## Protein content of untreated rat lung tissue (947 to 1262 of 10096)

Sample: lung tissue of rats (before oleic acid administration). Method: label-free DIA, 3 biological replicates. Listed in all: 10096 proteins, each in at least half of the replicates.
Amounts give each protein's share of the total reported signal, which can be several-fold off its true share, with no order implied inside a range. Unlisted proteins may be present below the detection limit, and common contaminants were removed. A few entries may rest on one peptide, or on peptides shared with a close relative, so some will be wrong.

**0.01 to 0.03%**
gene	accession	protein
Aars1	P50475	Alanine--tRNA ligase, cytoplasmic
Abi1	Q9QZM5	Abl interactor 1
Acad9	B1WC61	Complex I assembly factor ACAD9, mitochondrial
Acsf2	Q499N5	Medium-chain acyl-CoA ligase ACSF2, mitochondrial
Acsl1	P18163	Long-chain-fatty-acid--CoA ligase 1
Acsl5	O88813	Long-chain-fatty-acid--CoA ligase 5
Actl6a	Q4KM87	Actin-like 6A
Adam10	Q10743	Disintegrin and metalloproteinase domain-containing protein 10
Adss2	D4AEP0	Adenylosuccinate synthetase isozyme 2
Ahcyl1	B5DFN2	S-adenosylhomocysteine hydrolase-like protein 1
Aifm1	Q9JM53	Apoptosis-inducing factor 1, mitochondrial
Aldh3a2	P30839	Aldehyde dehydrogenase family 3 member A2
Ampd2	Q02356	AMP deaminase 2
Ap2a1	A0A8I6A4J2	AP-2 complex subunit alpha
Apmap	Q7TP48	Adipocyte plasma membrane-associated protein
Apob	Q7TMA5	Apolipoprotein B-100
Apoh	P26644	Beta-2-glycoprotein 1
Arl6ip5	Q9ES40	PRA1 family protein 3
Arpp19	Q712U5	cAMP-regulated phosphoprotein 19
Asmtl	A0A8I6AKB0	Acetylserotonin O-methyltransferase-like
Atg3	Q6AZ50	Ubiquitin-like-conjugating enzyme ATG3
Atp2b4	Q64542	Plasma membrane calcium-transporting ATPase 4
Atp5f1d	P35434	ATP synthase F(1) complex subunit delta, mitochondrial
Atp5mg	Q6PDU7	ATP synthase F(0) complex subunit g, mitochondrial
Auh	F1LU71	Methylglutaconyl-CoA hydratase, mitochondrial
Bola2l2	A0A8I6AEV8	BolA family member 2, pseudogene 1
Btf3l5	A0A0G2K4W2	Transcription factor BTF3
Bub3	D4A567	Mitotic checkpoint protein BUB3
Bzw1	Q6P7P5	eIF5-mimic protein 2
C9	Q62930	Complement component C9
Cacybp	Q6AYK6	Calcyclin-binding protein
Cad	A0A8I5ZMM2	Carbamoyl-phosphate synthetase 2, aspartate transcarbamylase, and dihydroorotase
Calcrl	Q63118	Calcitonin gene-related peptide type 1 receptor
Caprin1	Q5M9G3	Caprin-1
Cct5	Q68FQ0	T-complex protein 1 subunit epsilon
Cd93	Q9ET61	Complement component C1q receptor
Cdh1	Q9R0T4	Cadherin-1
Cds2	Q91XU8	Phosphatidate cytidylyltransferase 2
Cfl2	M0RC65	Cofilin-2
Cisd1	B0K020	CDGSH iron-sulfur domain-containing protein 1
Clip1	Q9JK25	CAP-Gly domain-containing linker protein 1
Cnbp	P62634	CCHC-type zinc finger nucleic acid binding protein
Cnot10	Q5XIA4	CCR4-NOT transcription complex subunit 10
Cnpy2	A0JN30	Canopy FGF signaling regulator 2
Col6a5	A0A0G2JTX7	Collagen type VI alpha 5 chain
Cope	A0A8I6A9R8	Coatomer subunit epsilon
Copz1	A0A8I6GK73	Coatomer subunit zeta
Cox7c	P80432	Cytochrome c oxidase subunit 7C, mitochondrial
Cspg4	Q00657	Chondroitin sulfate proteoglycan 4
Csrp3	P50463	Cysteine and glycine-rich protein 3
Cyrib	A0A0G2JXI6	CYFIP related Rac1 interactor B
Dad1	P61805	Dolichyl-diphosphooligosaccharide--protein glycosyltransferase subunit DAD1
Dbnl	Q9JHL4	Drebrin-like protein
Dbt	B2GV15	Dihydrolipoamide acetyltransferase component of pyruvate dehydrogenase complex
Ddb1	Q9ESW0	DNA damage-binding protein 1
Ddx6	D3ZD73	RNA helicase
Dek	Q6AXS3	Protein DEK
Dhrs7	A0A8I5ZN24	Dehydrogenase/reductase 7
Dhx15	D3ZD97	RNA helicase
Dmd	P11530	Dystrophin
Dpy30	Q8K3E7	Protein dpy-30 homolog
Dync1li1	Q9QXU8	Cytoplasmic dynein 1 light intermediate chain 1
Dync1li2	Q62698	Cytoplasmic dynein 1 light intermediate chain 2
Efhd2	Q4FZY0	EF-hand domain-containing protein D2
Eif2s3	P81795	Eukaryotic translation initiation factor 2 subunit 3, X-linked
Eif3a	Q1JU68	Eukaryotic translation initiation factor 3 subunit A
Eif3d	Q6AYK8	Eukaryotic translation initiation factor 3 subunit D
Eif3e	Q641X8	Eukaryotic translation initiation factor 3 subunit E
Eif3g	Q5RK09	Eukaryotic translation initiation factor 3 subunit G
Eif4e	P63074	Eukaryotic translation initiation factor 4E
Elavl1	B5DF91	ELAV-like protein 1
Eml1	Q4V8C3	Echinoderm microtubule-associated protein-like 1
Eng	Q6Q3E8	Endoglin
Etfdh	Q6UPE1	Electron transfer flavoprotein-ubiquinone oxidoreductase, mitochondrial
Ethe1	A6J903	ETHE1, persulfide dioxygenase
F11r	Q9JHY1	Junctional adhesion molecule A
Fam162a	Q4QQV3	Protein FAM162A
Fbn1	G3V9M6	Fibrillin 1
Fh	P14408	Fumarate hydratase, mitochondrial
Fkbp9	Q66H94	Peptidyl-prolyl cis-trans isomerase FKBP9
Flot1	Q9Z1E1	Flotillin-1
Flot2	Q9Z2S9	Flotillin-2
Fmo3	Q9EQ76	Flavin-containing monooxygenase 3
Fmod	P50609	Fibromodulin
Fn1	P04937	Fibronectin
Fubp1	Q32PX7	Far upstream element-binding protein 1
Fxyd1	O08589	Phospholemman
G6pdx	P05370	Glucose-6-phosphate 1-dehydrogenase
Galk1	F7EZK6	galactokinase
Gbe1	A0A0G2JTB2	1,4-alpha-glucan branching enzyme
Gbp7	D3ZV82	Guanylate binding protein 7
Get3	G3V9T7	ATPase Get3
Glb1	D3ZUM4	Beta-galactosidase
Gm2a	A0A8I6A5G9	Ganglioside GM2 activator
Gnao1	P59215	Guanine nucleotide-binding protein G(o) subunit alpha
Gnas	Q63803	Guanine nucleotide-binding protein G(s) subunit alpha isoforms XLas
Gnpda1	B5DFC6	Glucosamine-6-phosphate isomerase
Golm2	D3ZW58	Protein GOLM2
Grn	P23785	Progranulin
Gsdmd	A0A096MJ11	Gasdermin D
Gspt1	Q6AYD5	G1 to S phase transition 1
Hbe1l-ps1	A0A8I5ZV52	Hemoglobin subunit epsilon 1 like, pseudogene 1
Hbe2	O88753	Epsilon 2 globin
Hcfc1	D3ZN95	Host cell factor 1
Hdlbp	Q9Z1A6	Vigilin
Hip1	G3V8Y8	Huntingtin interacting protein 1
Hp1bp3	Q6P747	Heterochromatin protein 1-binding protein 3
Hras	P20171	GTPase HRas
Hrg	Q99PS8	Histidine-rich glycoprotein
Hsd17b10	O70351	3-hydroxyacyl-CoA dehydrogenase type-2
Hsd17b11	Q6AYS8	Estradiol 17-beta-dehydrogenase 11
Hsd17b4	P97852	Peroxisomal multifunctional enzyme type 2
Iah1	Q711G3	Isoamyl acetate-hydrolyzing esterase 1 homolog
Inpp5a	D3ZZX1	Inositol polyphosphate-5-phosphatase A
Itgav	F1LZX9	Integrin subunit alpha V
Kank3	F7FCJ4	KN motif and ankyrin repeat domains 3
Kars1	Q5XIM7	Lysine--tRNA ligase
Kpna4	F7FQB8	Karyopherin subunit alpha 4
Krt7	Q6IG12	Keratin, type II cytoskeletal 7
Lama4	F1LTF8	Laminin subunit alpha 4
Lgals3	P08699	Galectin-3
Lgals5	P47967	Galectin-5
Llgl2	F7F3E6	LLGL scribble cell polarity complex component 2
Lman2	F7FPK8	Lectin, mannose-binding 2
Lmcd1	Q6AYF2	LIM and cysteine-rich domains 1
Lonp1	Q924S5	Lon protease homolog, mitochondrial
Lpcat1	Q1HAQ0	Lysophosphatidylcholine acyltransferase 1
Lratd2	D3ZV96	LRAT domain containing 2
Lrrc59	Q5RJR8	Leucine-rich repeat-containing protein 59
Lxn	Q64361	Latexin
Lyz1	P00697	Lysozyme C-1
M6pr	Q6AY20	Cation-dependent mannose-6-phosphate receptor
Map2k1	Q01986	Dual specificity mitogen-activated protein kinase kinase 1
Map3k20	D4AE17	Mitogen-activated protein kinase kinase kinase 20
Mapk1	P63086	Mitogen-activated protein kinase 1
Mapre1	Q66HR2	Microtubule-associated protein RP/EB family member 1
Marcksl1	Q9EPH2	MARCKS-related protein
Mbnl1	A0A8I6B1J2	Muscleblind-like protein 1
Mccc2	Q5XIT9	Methylcrotonoyl-CoA carboxylase beta chain, mitochondrial
Metap2	P38062	Methionine aminopeptidase 2
Mfge8	P70490	Lactadherin
Mink1	F1LP90	Misshapen-like kinase 1
Minpp1	O35217	Multiple inositol polyphosphate phosphatase 1
Mpst	P97532	3-mercaptopyruvate sulfurtransferase
Mri1	Q5HZE4	Methylthioribose-1-phosphate isomerase
Mta1	Q62599	Metastasis-associated protein MTA1
Mtap	A0A0G2K583	S-methyl-5'-thioadenosine phosphorylase
Mtch2	A0A8I6AK45	Mitochondrial carrier 2
Mtdh	Q9Z1W6	Protein LYRIC
Myh6	P02563	Myosin-6
Myl7	F1M7K3	Myosin light chain 7
Myom1	A0A8I6GBP8	Myomesin 1
Naca	M0R9L0	Nascent polypeptide associated complex subunit alpha
Nampt	Q80Z29	Nicotinamide phosphoribosyltransferase
Nans	B1WC26	N-acetylneuraminate synthase
Nars1	F1LPV0	Asparagine--tRNA ligase, cytoplasmic
Nckap1	P55161	Nck-associated protein 1
Ncln	Q5XIA1	BOS complex subunit NCLN
Ndrg2	Q8VBU2	Protein NDRG2
Ndufa12	F1LXA0	NADH dehydrogenase [ubiquinone] 1 alpha subcomplex subunit 12
Ndufa2	A0A8I5ZKJ3	NADH dehydrogenase [ubiquinone] 1 alpha subcomplex subunit 2
Ndufa8	A0A0G2JVL6	NADH dehydrogenase [ubiquinone] 1 alpha subcomplex subunit 8
Ndufa9	Q5BK63	NADH dehydrogenase [ubiquinone] 1 alpha subcomplex subunit 9, mitochondrial
Ndufb6	D3ZZ21	NADH dehydrogenase [ubiquinone] 1 beta subcomplex subunit 6
Ndufv1	Q5XIH3	NADH dehydrogenase [ubiquinone] flavoprotein 1, mitochondrial
Nexn	Q9Z2J4	Nexilin
Nqo1	P05982	NAD(P)H dehydrogenase [quinone] 1
Nr2c2	P55094	Nuclear receptor subfamily 2 group C member 2
Nsfl1c	O35987	NSFL1 cofactor p47
Nucb1	Q63083	Nucleobindin-1
Nudc	Q63525	Nuclear migration protein nudC
Numb	Q2LC84	Protein numb homolog
Ola1	A0JPJ7	Obg-like ATPase 1
Olfml1	Q66H86	Olfactomedin-like protein 1
Ostc	B0K025	Oligosaccharyltransferase complex subunit OSTC
Ostf1	Q6P686	Osteoclast-stimulating factor 1
P20759	P20759	Ig gamma-1 chain C region
P2rx1	P47824	P2X purinoceptor 1
Pacsin2	Q9QY17	Protein kinase C and casein kinase substrate in neurons 2 protein
Pak2	Q64303	Serine/threonine-protein kinase PAK 2
Palm	Q920Q0	Paralemmin-1
Pc	P52873	Pyruvate carboxylase, mitochondrial
Pccb	P07633	Propionyl-CoA carboxylase beta chain, mitochondrial
Pck2	A0A8I6AH39	phosphoenolpyruvate carboxykinase (GTP)
Pcyox1	Q99ML5	Prenylcysteine oxidase 1
Pdcd10	Q6NX65	Programmed cell death protein 10
Pdcd5	D4ADF5	Programmed cell death 5
Pdcd6	G3V7W1	Programmed cell death protein 6
Pdcd6ip	Q9QZA2	Programmed cell death 6-interacting protein
Pdlim3	Q66HS7	PDZ and LIM domain protein 3
Pdlim5	Q62920	PDZ and LIM domain protein 5
Pdxk	O35331	Pyridoxal kinase
Pecr	Q9WVK3	Peroxisomal trans-2-enoyl-CoA reductase
Pgam2	P16290	Phosphoglycerate mutase 2
Pgm3	B2RYN0	Phosphoacetylglucosamine mutase
Picalm	O55012	Phosphatidylinositol-binding clathrin assembly protein
Plcg1	P10686	1-phosphatidylinositol 4,5-bisphosphate phosphodiesterase gamma-1
Plpp3	P97544	Phospholipid phosphatase 3
Plscr3	Q6QBQ4	Phospholipid scramblase 3
Plxdc2	F7EUH5	Plexin domain containing 2
Pon1	P55159	Serum paraoxonase/arylesterase 1
Ppid	Q6DGG0	Peptidyl-prolyl cis-trans isomerase D
Ppp1ca	P62138	Serine/threonine-protein phosphatase PP1-alpha catalytic subunit
Ppp1r12a	Q10728	Protein phosphatase 1 regulatory subunit 12A
Ppp3r1	P63100	Calcineurin subunit B type 1
Prdx4	Q9Z0V5	Peroxiredoxin-4
Prep	O70196	Prolyl endopeptidase
Prg2	Q63189	Bone marrow proteoglycan
Prkaca	P27791	cAMP-dependent protein kinase catalytic subunit alpha
Prkar2b	P12369	cAMP-dependent protein kinase type II-beta regulatory subunit
Prmt1	Q63009	Protein arginine N-methyltransferase 1
Prpf8	G3V6H2	Pre-mRNA processing factor 8
Prps1	P60892	Ribose-phosphate pyrophosphokinase 1
Prxl2a	Q6AXX6	Peroxiredoxin-like 2A
Psma2	P17220	Proteasome subunit alpha type-2
Psmc2	Q63347	26S proteasome regulatory subunit 7
Psmc6	A0A8I5ZU65	Proteasome 26S subunit, ATPase 6
Psmd1	O88761	26S proteasome non-ATPase regulatory subunit 1
Psmd12	Q5XIC6	Proteasome (Prosome, macropain) 26S subunit, non-ATPase, 12
Psmd2	Q4FZT9	26S proteasome non-ATPase regulatory subunit 2
Psmd7	A0A8I5ZM79	Proteasome 26S subunit, non-ATPase 7
Ptgis	Q62969	Prostacyclin synthase
Ptgr1	P97584	Prostaglandin reductase 1
Ptk7	A0A8I6ALM9	Protein tyrosine kinase 7
Pxn	Q66H76	Paxillin
Pygm	P09812	Glycogen phosphorylase, muscle form
Q5U2Q3	Q5U2Q3	Ester hydrolase C11orf54 homolog
Qars1	Q66H61	Glutamine--tRNA ligase
Qdpr	P11348	Dihydropteridine reductase
Rab8b	P70550	Ras-related protein Rab-8B
Rap2b	P61227	Ras-related protein Rap-2b
Rasip1	A0A8L2QHS0	Ras interacting protein 1
Rbbp4-ps2	A0A8I6ARR2	RB binding protein 4, chromatin remodeling factor, pseudogene 2
Rbm3	Q925G0	RNA-binding protein 3
Rbp4	P04916	Retinol-binding protein 4
Rhog	Q32PX6	Ras homolog family member G
Rpl5	P09895	Large ribosomal subunit protein uL18
Rps15	P62845	Small ribosomal subunit protein uS19
Rps17	P04644	Small ribosomal subunit protein eS17
Rps5	P24050	Small ribosomal subunit protein uS7
RT1-Aw2	P15978	Class I histocompatibility antigen, Non-RT1.A alpha-1 chain
RT1-Db1	P18211	Rano class II histocompatibility antigen, D-1 beta chain
Ruvbl2	G3V8T5	RuvB-like helicase
Sae1	Q6AXQ0	SUMO-activating enzyme subunit 1
Sbds	Q5RK30	Ribosome maturation protein SBDS
Scpep1	Q920A6	Retinoid-inducible serine carboxypeptidase
Sdhb	P21913	Succinate dehydrogenase [ubiquinone] iron-sulfur subunit, mitochondrial
Sec22b	Q4KM74	Vesicle-trafficking protein SEC22b
Sec24c	B5DEG8	SEC24 homolog C, COPII coat complex component
Sephs1	D3ZFY0	Selenide, water dikinase 1
Serpinb1a	Q4G075	Leukocyte elastase inhibitor A
Serping1	Q6P734	Plasma protease C1 inhibitor
Sf3b2	A0A8I6A8Y6	Splicing factor 3b, subunit 2
Sf3b3	E9PT66	Splicing factor 3B subunit 3
Shmt1	A0A8I5ZKU9	Serine hydroxymethyltransferase
Slc25a1	P32089	Tricarboxylate transport protein, mitochondrial
Slc25a12	F1LX07	Electrogenic aspartate/glutamate antiporter SLC25A12, mitochondrial
Slc25a20	P97521	Mitochondrial carnitine/acylcarnitine carrier protein
Slc6a14	Q334I2	Transporter
Slco2a1	Q00910	Solute carrier organic anion transporter family member 2A1
Snap23	O70377	Synaptosomal-associated protein 23
Snrpg	A0A8I5ZRW0	Small nuclear ribonucleoprotein G
Sntb2	D3ZMX6	Syntrophin, beta 2
Snx5	B1H267	Sorting nexin-5
Snx6	A0A8I5ZS69	Sorting nexin
Sorbs3	A6HTJ5	Sorbin and SH3 domain containing 3
Spon1	P35446	Spondin-1
Srm	Q99MI5	Spermidine synthase
Stt3b	B2RYD7	dolichyl-diphosphooligosaccharide--protein glycotransferase
Sult1a1	P17988	Sulfotransferase 1A1
Susd2	A0A0G2K0Q8	Sushi domain containing 2
Syne2	A0A8I5ZNW6	Spectrin repeat containing nuclear envelope protein 2
Tapbp	A0A8I5ZLY7	Tapasin
Tars1	Q5XHY5	Threonine--tRNA ligase 1, cytoplasmic
Tecr	Q64232	Very-long-chain enoyl-CoA reductase
Thop1	P24155	Thimet oligopeptidase
Thumpd1	Q5M943	THUMP domain containing 1
Tjp1	A0A0G2K2P5	Tight junction protein ZO-1
Tm9sf2	Q66HG5	Transmembrane 9 superfamily member 2
Tmed7	D3ZTX0	Transmembrane emp24 domain-containing protein 7
Tmem100	Q569C0	Transmembrane protein 100
Tmem11	B0BN86	Transmembrane protein 11, mitochondrial
Tmem65	A0A8I6AVM0	Transmembrane protein 65
Tnks1bp1	D3ZF26	Tankyrase 1 binding protein 1
Tns3	A0A8I6A502	Tensin 3
Tor1aip1	Q5PQX1	Torsin-1A-interacting protein 1
Trappc3	Q5U1Z2	Trafficking protein particle complex subunit 3
Triobp	A0A0G2K1P8	TRIO and F-actin binding protein
Tsc22d1	P62501	TSC22 domain family protein 1
Tsc22d4	Q3B8N7	TSC22 domain family protein 4
Tsn	E9PT79	Translin
Tspan9	A0A0G2JY11	Tetraspanin
Ttc1	Q66H09	Tetratricopeptide repeat domain 1
Ube2d2	P62839	Ubiquitin-conjugating enzyme E2 D2
Ube2l3	D3Z8W5	E2 ubiquitin-conjugating enzyme
Uggt1	Q9JLA3	UDP-glucose:glycoprotein glucosyltransferase 1
Ugp2	A0A0G2K542	UTP--glucose-1-phosphate uridylyltransferase
Uso1	P41542	General vesicular transport factor p115
Utrn	G3V7L1	Utrophin
Vps26a	Q6AY86	Vacuolar protein sorting-associated protein 26A
Vps26b	B1WBS4	VPS26 retromer complex component B
Vtn	Q7TQ11	Aa1018
Xpnpep1	O54975	Xaa-Pro aminopeptidase 1

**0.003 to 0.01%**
symbol	accession	description
Acat2	Q5XI22	Acetyl-CoA acetyltransferase, cytosolic
Aldh1a3	Q8K4D8	Retinaldehyde dehydrogenase 3
Arhgef7	O55043	Rho guanine nucleotide exchange factor 7
Basp1	Q05175	Brain acid soluble protein 1
Eps8l2	F7DLY1	EPS8-like 2
F13a1	O08619	Coagulation factor XIII A chain
Nsf	Q9QUL6	Vesicle-fusing ATPase
Nucb2	Q9JI85	Nucleobindin-2
Psmc3	Q63569	26S proteasome regulatory subunit 6A
Rab21	Q6AXT5	Ras-related protein Rab-21
Ruvbl1	P60123	RuvB-like 1
Sec23b	D3ZCT7	Protein transport protein SEC23
Sort1	O54861	Sortilin